== Ubiquitin conjugating enzyme Ubc14 (NCU04513) in Neurospora crassa ==

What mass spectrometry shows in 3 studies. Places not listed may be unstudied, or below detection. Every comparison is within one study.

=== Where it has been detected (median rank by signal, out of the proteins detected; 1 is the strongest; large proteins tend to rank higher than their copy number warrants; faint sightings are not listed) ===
cultured cells; no. 1500 of 3200 (2 studies, 1500 to 1600)
mycelium; no. 1900 of 3600 (1 study)
conidia; no. 1900 of 3600 (1 study)